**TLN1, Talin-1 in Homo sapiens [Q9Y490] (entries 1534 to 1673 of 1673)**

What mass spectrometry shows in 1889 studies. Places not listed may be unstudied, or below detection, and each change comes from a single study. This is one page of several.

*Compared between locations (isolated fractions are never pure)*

- MCF-7 vs HEK293 cells, in Homo sapiens: 2× lower (n=3)
- monocytes vs CD8+ T cells, in Homo sapiens: 1.9× higher (n=4)
- extracellular vesicle fraction vs soluble factor fraction, in serum-free conditioned medium of human MRC5 lung fibroblasts: 2.1× lower (n=5)
- nucleus vs whole cell input, in human neural stem cells: 2.6× lower (n=4)
- nucleus vs cytosol, in human neural stem cells: 3.3× lower (n=4)
- hSYN1::dTomato+ neurons vs SOX2::EGFP+ progenitors at day 40, in Homo sapiens: 1.8× lower (n=3)
- hSYN1::dTomato+ neurons vs SOX2::EGFP+ progenitors at day 60, in Homo sapiens: 2.1× lower (n=3)
- hSYN1::dTomato+ neurons vs SOX2::EGFP+ progenitors at day 90, in Homo sapiens: 2.1× lower (n=3)
- hSYN1::dTomato+ neurons vs SOX2::EGFP+ progenitors at day 120, in Homo sapiens: 2× lower (n=3)
- stroma vs tumor epithelium, in Homo sapiens: 4.1× higher (n=15)
- PC3 vs 22RV1 cells, both vehicle controls in full medium, in Homo sapiens: 2.9× higher (n=2)
- tumor cell compartment vs stroma compartment, primary tumor, in Homo sapiens: 11× lower (n=12)
- subacromial bursa vs supraspinatus tendon, in Homo sapiens: 1.7× higher (n=7)
- small extracellular vesicles vs cell lysate, in human SW480 colorectal cancer cells: 2.8× higher (n=3)
- large extracellular vesicles vs cell lysate, in human SW480 colorectal cancer cells: 2.9× higher (n=3)
- small membrane-bound remnants vs cell lysate, in human SW480 colorectal cancer cells: 2.2× higher (n=3)
- small extracellular vesicles vs cell lysate, in human SW620 colorectal cancer cells: 2.6× higher (n=3)
- large extracellular vesicles vs cell lysate, in human SW620 colorectal cancer cells: 2.7× higher (n=3)
- small membrane-bound remnants vs cell lysate, in human SW620 colorectal cancer cells: 1.5× higher (n=3)
- synovial fluid vs blood plasma, in Homo sapiens: 1.9× lower (n=9)
- extruded nanovesicles vs whole cell lysate, in Homo sapiens trophectoderm stem cells: 4.4× lower (n=5)
- white matter vs cortex in control brain, in laser-microdissected formalin-fixed post-mortem human brain tissue: 2.7× higher (n=3)

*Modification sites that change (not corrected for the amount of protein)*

- K1068 acetylation (Q9Y490): HDAC3 knockout with catalytically inactive HDAC3 vs wild type, in human HAP1 cells: 1.7× lower (n=3)
- K1522 acetylation (Q9Y490): HDAC3 knockout with catalytically inactive HDAC3 vs wild type, in human HAP1 cells: 1.5× lower (n=3)
- K2099 acetylation (Q9Y490): HDAC3 knockout with catalytically inactive HDAC3 vs wild type, in human HAP1 cells: 1.7× lower (n=3)
- K2454 acetylation (Q9Y490): HDAC3 knockout with catalytically inactive HDAC3 vs wild type, in human HAP1 cells: 1.5× lower (n=3)
- K254 acetylation (Q9Y490): HDAC3 knockout with catalytically inactive HDAC3 vs wild type, in human HAP1 cells: 1.5× lower (n=3)
- K89 acetylation (Q9Y490): MS-275 (3 µM, 24 h) vs untreated, in human HAP1 cells: 1.5× higher (n=3)
- S1164 phosphorylation (Q9Y490): DYRK1B-SFB overexpression (doxycycline, 36 h) vs DYRK1B control line, in human RPE1 epithelial cells: 1.4× higher (n=2)
- S1201 phosphorylation (Q9Y490): GLP-1 (100 nM) vs buffer with 10 mM glucose, in human pancreatic islets from an organ donor: 5.9× higher (n=4)
- S1201 phosphorylation (Q9Y490): 2 µM rosiglitazone vs solvent control, in differentiated human SGBS adipocytes at day 12: 4.2× lower (n=4)
- S1225 phosphorylation (Q9Y490): CRP-XL (10 µg/ml, 5 min) vs resting, in washed blood platelets from healthy adult volunteers: 3.6× higher (n=5)
- S1225 phosphorylation (Q9Y490): 10% serum (10 min) vs untreated, in human HaCaT cells: 4.7× higher (n=4)
- S1225 phosphorylation (Q9Y490): DYRK1A(WT)-SFB overexpression vs parental, in human RPE-1 retinal pigment epithelial cells: 1.4× higher (n=4)
- S1260 phosphorylation (Q9Y490): DYRK1A(WT)-SFB overexpression vs parental, in human RPE-1 retinal pigment epithelial cells: 5.8× higher (n=4)
- S1260 phosphorylation (Q9Y490): kinase-dead DYRK1A(K188R)-SFB vs wild-type DYRK1A-SFB overexpression, in human RPE-1 retinal pigment epithelial cells: 12× lower (n=4)
- S1589 phosphorylation (Q9Y490): 2 µM rosiglitazone vs solvent control, in differentiated human SGBS adipocytes at day 12: 2.9× lower (n=4)
- S1589 phosphorylation (Q9Y490): differentiated adipocytes (solvent) vs preadipocytes, in differentiated human SGBS adipocytes at day 12 vs human SGBS preadipocytes: 2.7× higher (n=4)
- S1637 phosphorylation (Q9Y490): CRP-XL (10 µg/ml, 5 min) vs resting, in washed blood platelets from healthy adult volunteers: 1.7× higher (n=5)
- S1643 phosphorylation (Q9Y490): DYRK1B-SFB overexpression (doxycycline, 36 h) vs DYRK1B control line, in human RPE1 epithelial cells: 1.4× higher (n=2)
- S1684 phosphorylation (Q9Y490): CRP-XL (10 µg/ml, 5 min) vs resting, in washed blood platelets from healthy adult volunteers: 3.6× higher (n=5)
- S1898 phosphorylation (Q9Y490): CRP-XL (10 µg/ml, 5 min) vs resting, in washed blood platelets from healthy adult volunteers: 2.2× higher (n=5)
- S2040 phosphorylation (Q9Y490): advanced heart failure vs non-failing control, in left ventricle myocardium of adult humans: 1.6× higher (n=8)
- S2040 phosphorylation (Q9Y490): cisplatin for 24 h vs untreated, V5-CT45 cells, in human OVCAR5 ovarian cancer cells: 1.8× lower (n=4)
- S2040 phosphorylation (Q9Y490): vvDD-IL2 vaccinia virus infection vs mock, in human PANC-1 pancreatic carcinoma cells: 1.5× lower (n=4)
- S2040 phosphorylation (Q9Y490): pancreatic tumor vs non-tumor tissue, in human pancreatic tissue: 2.2× higher (n=15)
- S2040 phosphorylation (Q9Y490): DYRK1A(WT)-SFB overexpression vs parental, in human RPE-1 retinal pigment epithelial cells: 1.5× higher (n=4)
- S2040 phosphorylation (Q9Y490): kinase-dead DYRK1A(K188R)-SFB vs wild-type DYRK1A-SFB overexpression, in human RPE-1 retinal pigment epithelial cells: 1.8× lower (n=4)
- S2040 phosphorylation (Q9Y490): differentiated adipocytes (solvent) vs preadipocytes, in differentiated human SGBS adipocytes at day 12 vs human SGBS preadipocytes: 18× lower (n=4)
- S2040 phosphorylation (Q9Y490): 8 days vs 0 min of differentiation, in human pluripotent stem cells differentiating into cerebral organoids: 1.7× higher (n=4)
- S2127 phosphorylation (Q9Y490): kinase-dead DYRK1A(K188R)-SFB vs wild-type DYRK1A-SFB overexpression, in human RPE-1 retinal pigment epithelial cells: 1.6× lower (n=4)
- S2162 phosphorylation (Q9Y490): 10% serum (10 min) vs untreated, in human cardiac myocytes (HCM) in culture: 1.7× lower (n=4)
- S2162 phosphorylation (Q9Y490): 2 µM rosiglitazone vs solvent control, in differentiated human SGBS adipocytes at day 12: 3× lower (n=4)
- S2279 phosphorylation (Q9Y490): 10% serum (10 min) vs untreated, in human ML-1 cells: 7.1× higher (n=4)
- S2338 phosphorylation (Q9Y490): vvDD-IL2 vaccinia virus infection vs mock, in human PANC-1 pancreatic carcinoma cells: 1.5× higher (n=4)
- S2338 phosphorylation (Q9Y490): USP7 inhibitor (2 h) vs untreated, in human retinal pigment epithelial cells: 1.9× higher (n=3)
- S2338 phosphorylation (Q9Y490): USP7 inhibitor (4 h) vs untreated, in human retinal pigment epithelial cells: 2.8× higher (n=2)
- S2338 phosphorylation (Q9Y490): okadaic acid vs untreated, in human retinal pigment epithelial cells: 22× higher (n=3)
- S2338 phosphorylation (Q9Y490): trametinib (1 µM, 2 h) vs DMSO, in human WM239a melanoma cells stably expressing BRAF V600E: 2.8× lower (n=4)
- S405 phosphorylation (Q9Y490): USP7 inhibitor (2 h) vs untreated, in human retinal pigment epithelial cells: 1.5× higher (n=3)
- S405 phosphorylation (Q9Y490): USP7 inhibitor (4 h) vs untreated, in human retinal pigment epithelial cells: 1.8× higher (n=2)
- S405 phosphorylation (Q9Y490): differentiated adipocytes (solvent) vs preadipocytes, in differentiated human SGBS adipocytes at day 12 vs human SGBS preadipocytes: 4.9× lower (n=4)
- S405 phosphorylation (Q9Y490): additional 10% serum (10 min) vs untreated, in human SU-DHL-4 cells: 39× higher (n=4)
- S417 phosphorylation (Q9Y490): 4 days vs 0 min of differentiation, in human pluripotent stem cells differentiating into cerebral organoids: 1.8× lower (n=4)
- S417 phosphorylation (Q9Y490): 8 days vs 0 min of differentiation, in human pluripotent stem cells differentiating into cerebral organoids: 1.5× lower (n=4)
- S423 phosphorylation (Q9Y490): CRP-XL (10 µg/ml, 5 min) vs resting, in washed blood platelets from healthy adult volunteers: 2.1× higher (n=5)
- S423 phosphorylation (Q9Y490): MRTX1257 (24 h) vs DMSO, in human NCI-H358 lung cancer cells: 1.6× lower (n=4)
- S423 phosphorylation (Q9Y490): copanlisib plus subasumstat (24 h) vs vehicle control (24 h), in human pancreatic ductal adenocarcinoma cells: 2.8× lower (n=3)
- S423 phosphorylation (Q9Y490): okadaic acid vs untreated, in human retinal pigment epithelial cells: 1.3× lower (n=3)
- S425 phosphorylation (Q9Y490): hypoxia and glucose deprivation vs normoxia and glucose-replete, in human 5637 bladder cancer cells: 2.5× lower (n=3)
- S425 phosphorylation (Q9Y490): 10% serum (10 min) vs untreated, in human DLD-1 cells: 2.6× higher (n=4)
- S425 phosphorylation (Q9Y490): orthochromatic stage vs polychromatophilic stage, in FACS-sorted erythroid cells from in vitro differentiation of human CD34+ hematopoietic stem and progenitor cells: 3.8× lower (n=4)
- S425 phosphorylation (Q9Y490): MRTX1257 (24 h) vs DMSO, in human NCI-H358 lung cancer cells: 1.6× lower (n=4)
- S425 phosphorylation (Q9Y490): cardiac progenitor cell EVs (30 min) vs PBS, in human HMEC-1 microvascular endothelial cells: 2.1× lower (n=3)
- S425 phosphorylation (Q9Y490): MRTX1257 (24 h) vs DMSO, in human MIA PaCa-2 pancreatic cancer cells: 1.8× lower (n=4)
- S425 phosphorylation (Q9Y490): DYRK1B-SFB overexpression (doxycycline, 36 h) vs DYRK1B control line, in human RPE1 epithelial cells: 4.3× lower (n=2)
- S425 phosphorylation (Q9Y490): DYRK1A(WT)-SFB overexpression vs parental, in human RPE-1 retinal pigment epithelial cells: 2× lower (n=4)
- S425 phosphorylation (Q9Y490): kinase-dead DYRK1A(K188R)-SFB vs wild-type DYRK1A-SFB overexpression, in human RPE-1 retinal pigment epithelial cells: 2.3× higher (n=4)
- S425 phosphorylation (Q9Y490): 4 days vs 0 min of differentiation, in human pluripotent stem cells differentiating into cerebral organoids: 1.6× lower (n=4)
- S425 phosphorylation (Q9Y490): 8 days vs 0 min of differentiation, in human pluripotent stem cells differentiating into cerebral organoids: 1.6× lower (n=4)
- S425 phosphorylation (Q9Y490): MRTX1257 (24 h) vs DMSO, in human SW837 colorectal cancer cells: 1.3× lower (n=4)
- S425 phosphorylation (Q9Y490): 10 µM ALGERNON (72 h) vs untreated, in human U251 glioblastoma cells: 2.1× higher (n=4)
- S429 phosphorylation (Q9Y490): 10% serum (10 min) vs untreated, in human cardiac myocytes (HCM) in culture: 13× higher (n=4)
- S446 phosphorylation (Q9Y490): 30 min anti-IgM stimulation vs unstimulated, both with DMSO solvent, in human BL-2 Burkitt lymphoma cells: 2× higher (n=2)
- S446 phosphorylation (Q9Y490): 10% serum (10 min) vs untreated, in human ML-1 cells: 1.9× higher (n=4)
- S446 phosphorylation (Q9Y490): okadaic acid vs untreated, in human retinal pigment epithelial cells: 2.1× higher (n=3)
- S455 phosphorylation (Q9Y490): CRP-XL (10 µg/ml, 5 min) vs resting, in washed blood platelets from healthy adult volunteers: 1.8× higher (n=5)
- S458 phosphorylation (Q9Y490): 10% serum (10 min) vs untreated, in human cardiac myocytes (HCM) in culture: 34× lower (n=4)
- S467 phosphorylation (Q9Y490): 10% serum (10 min) vs untreated, in human cardiac myocytes (HCM) in culture: 6.1× higher (n=4)
- S467 phosphorylation (Q9Y490): monkeypox virus infection (24 h) vs mock, in human foreskin fibroblast HFF-1 cells: 2.8× higher (n=5)
- S467 phosphorylation (Q9Y490): 10% serum (10 min) vs untreated, in human ML-1 cells: 4.9× higher (n=4)
- S52 phosphorylation (Q9Y490): CRP-XL (10 µg/ml, 5 min) vs resting, in washed blood platelets from healthy adult volunteers: 1.3× lower (n=5)
- S604 phosphorylation (Q9Y490): 10% serum (10 min) vs untreated, in human cardiac myocytes (HCM) in culture: 1.6× lower (n=4)
- S604 phosphorylation (Q9Y490): 10% serum (10 min) vs untreated, in human ML-1 cells: 3× lower (n=4)
- S620 phosphorylation (Q9Y490): 10% serum (10 min) vs untreated, in human ML-1 cells: 1.9× lower (n=4)
- S677 phosphorylation (Q9Y490): 10% serum (10 min) vs untreated, in human cardiac myocytes (HCM) in culture: 1.6× lower (n=4)
- S729 phosphorylation (Q9Y490): 10% serum (10 min) vs untreated, in human ML-1 cells: 48× lower (n=4)
- S729 phosphorylation (Q9Y490): DYRK1A(WT)-SFB overexpression vs parental, in human RPE-1 retinal pigment epithelial cells: 3.8× higher (n=4)
- S729 phosphorylation (Q9Y490): kinase-dead DYRK1A(K188R)-SFB vs wild-type DYRK1A-SFB overexpression, in human RPE-1 retinal pigment epithelial cells: 4.1× lower (n=4)
- S729 phosphorylation (Q9Y490): 2 µM rosiglitazone vs solvent control, in differentiated human SGBS adipocytes at day 12: 6.2× lower (n=4)
- S853 phosphorylation (Q9Y490): CRP-XL (10 µg/ml, 5 min) vs resting, in washed blood platelets from healthy adult volunteers: 4.7× higher (n=5)
- S883 phosphorylation (Q9Y490): DYRK1B-SFB overexpression (doxycycline, 36 h) vs DYRK1B control line, in human RPE1 epithelial cells: 1.8× higher (n=2)
- S883 phosphorylation (Q9Y490): kinase-dead DYRK1A(K188R)-SFB vs wild-type DYRK1A-SFB overexpression, in human RPE-1 retinal pigment epithelial cells: 1.3× lower (n=4)
- S973 phosphorylation (Q9Y490): 2 µM rosiglitazone vs solvent control, in differentiated human SGBS adipocytes at day 12: 2.2× lower (n=4)
- S979 phosphorylation (Q9Y490): cisplatin for 24 h vs untreated, V5-CT45 cells, in human OVCAR5 ovarian cancer cells: 2.4× lower (n=4)
- S979 phosphorylation (Q9Y490): 2 µM rosiglitazone vs solvent control, in differentiated human SGBS adipocytes at day 12: 3.1× lower (n=4)
- S981 phosphorylation (Q9Y490): DYRK1A(WT)-SFB overexpression vs parental, in human RPE-1 retinal pigment epithelial cells: 2× higher (n=4)
- S981 phosphorylation (Q9Y490): kinase-dead DYRK1A(K188R)-SFB vs wild-type DYRK1A-SFB overexpression, in human RPE-1 retinal pigment epithelial cells: 2.2× lower (n=4)
- T1263 phosphorylation (Q9Y490): DYRK1A(WT)-SFB overexpression vs parental, in human RPE-1 retinal pigment epithelial cells: 5.6× higher (n=4)
- T1263 phosphorylation (Q9Y490): kinase-dead DYRK1A(K188R)-SFB vs wild-type DYRK1A-SFB overexpression, in human RPE-1 retinal pigment epithelial cells: 6.1× lower (n=4)
- T144 phosphorylation (Q9Y490): Prostetin (250 nM, 1 h) vs DMSO, both stimulated with bFGF, in human D425 medulloblastoma cells: 3× lower (n=3)
- T144 phosphorylation (Q9Y490): USP7 inhibitor (4 h) vs untreated, in human retinal pigment epithelial cells: 1.4× higher (n=2)
- T144 phosphorylation (Q9Y490): okadaic acid vs untreated, in human retinal pigment epithelial cells: 13× higher (n=3)
- T144 phosphorylation (Q9Y490): 2 µM rosiglitazone vs solvent control, in differentiated human SGBS adipocytes at day 12: 3.6× lower (n=4)
- T144 phosphorylation (Q9Y490): SCF (30 min) vs untreated, in human skin-derived mast cells cultured from skin: 2.1× higher (n=3)
- T144 phosphorylation (Q9Y490): SCF (30 min) vs untreated, in human skin-derived mast cells cultured from foreskin tissue: 2.1× higher (n=3)
- T190 phosphorylation (Q9Y490): CRP-XL (10 µg/ml, 5 min) vs resting, in washed blood platelets from healthy adult volunteers: 1.4× higher (n=5)
- T2009 phosphorylation (Q9Y490): CRP-XL (10 µg/ml, 5 min) vs resting, in washed blood platelets from healthy adult volunteers: 6.5× higher (n=5)
- T2009 phosphorylation (Q9Y490): kinase-dead DYRK1A(K188R)-SFB vs wild-type DYRK1A-SFB overexpression, in human RPE-1 retinal pigment epithelial cells: 1.8× lower (n=4)
- T2009 phosphorylation (Q9Y490): 2 µM rosiglitazone vs solvent control, in differentiated human SGBS adipocytes at day 12: 4.3× lower (n=4)
- T2009 phosphorylation (Q9Y490): differentiated adipocytes (solvent) vs preadipocytes, in differentiated human SGBS adipocytes at day 12 vs human SGBS preadipocytes: 2.7× lower (n=4)
- T2171 phosphorylation (Q9Y490): DYRK1B-SFB overexpression (doxycycline, 36 h) vs DYRK1B control line, in human RPE1 epithelial cells: 4.1× higher (n=2)
- T418 phosphorylation (Q9Y490): MRTX1257 (24 h) vs DMSO, in human MIA PaCa-2 pancreatic cancer cells: 1.7× lower (n=4)
- T418 phosphorylation (Q9Y490): MRTX1257 (24 h) vs DMSO, in human SW837 colorectal cancer cells: 1.4× lower (n=4)
- T941 phosphorylation (Q9Y490): 10% serum (10 min) vs untreated, in human cardiac myocytes (HCM) in culture: 1.6× higher (n=4)
- Y1116 tyrosine phosphorylation (Q9Y490): 3-IB-PP1 (120 min) vs DMSO, in human TMD8 B-cell lymphoma cells expressing analog-sensitive CSK-T266G: 2.3× lower (n=2)
- Y127 phosphotyrosine (Q9Y490): CRP-XL (10 µg/ml, 5 min) vs resting, in washed blood platelets from healthy adult volunteers: 1.5× lower (n=5)
- Y1893 phosphotyrosine (Q9Y490): CRP-XL (10 µg/ml, 5 min) vs resting, in washed blood platelets from healthy adult volunteers: 6.1× higher (n=5)
- Y26 phosphorylation (Q9Y490): 30 min anti-IgM stimulation vs unstimulated, both with DMSO solvent, in human BL-2 Burkitt lymphoma cells: 1.5× higher (n=2)
- Y26 phosphorylation (Q9Y490): osimertinib-resistant AZR4 vs sensitive parental, both DMSO-treated, in human H1975 lung adenocarcinoma cells: 1.7× lower (n=3)
- Y26 phosphorylation (Q9Y490): erdafitinib-resistant vs parental, in human JMSU1 bladder cancer cells: 3.2× higher (n=3)
- Y26 phosphorylation (Q9Y490): regorafenib, selumetinib, vemurafenib and GDC-0994 combination vs vehicle, in human SW620 colorectal carcinoma cells: 2× higher (n=2)
- Y436 phosphotyrosine (Q9Y490): CRP-XL (10 µg/ml, 5 min) vs resting, in washed blood platelets from healthy adult volunteers: 1.3× higher (n=5)
- Y436 phosphorylation (Q9Y490): 10% serum (10 min) vs untreated, in human cardiac myocytes (HCM) in culture: 2.6× higher (n=4)
- Y436 phosphorylation (Q9Y490): osimertinib-resistant AZR4 vs sensitive parental, both DMSO-treated, in human H1975 lung adenocarcinoma cells: 1.6× higher (n=3)
- Y436 phosphorylation (Q9Y490): 10% serum (10 min) vs untreated, in human ML-1 cells: 1.7× higher (n=4)
- Y436 tyrosine phosphorylation (Q9Y490): 3-IB-PP1 (15 min) vs DMSO, in human TMD8 B-cell lymphoma cells expressing analog-sensitive CSK-T266G: 2.1× higher (n=2)
- Y70 phosphotyrosine (Q9Y490): CRP-XL (10 µg/ml, 5 min) vs resting, in washed blood platelets from healthy adult volunteers: 1.5× lower (n=5)
- Y70 phosphorylation (Q9Y490): DYRK1B-SFB overexpression (doxycycline, 36 h) vs DYRK1B control line, in human RPE1 epithelial cells: 3.4× lower (n=2)
- Y70 phosphorylation (Q9Y490): regorafenib, selumetinib, vemurafenib and GDC-0994 combination vs vehicle, in human SW620 colorectal carcinoma cells: 2.3× higher (n=2)